## LOC106612458, Serine/threonine-protein phosphatase 2A 65 kDa regulatory subunit A beta isoform, Salmo salar [A0A1S3SXL9]

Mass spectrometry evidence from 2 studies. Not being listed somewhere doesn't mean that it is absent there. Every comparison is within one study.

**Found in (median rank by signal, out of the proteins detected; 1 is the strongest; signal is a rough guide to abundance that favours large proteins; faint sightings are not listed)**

telencephalon [rank 240 of 9700 (1 study)]
pituitary gland [rank 280 of 9400 (1 study)]
optic tectum [rank 290 of 9400 (1 study)]
cerebellum [rank 300 of 9300 (1 study)]
medulla oblongata [rank 380 of 9100 (1 study)]
skin mucus [rank 200 of 860 (1 study)]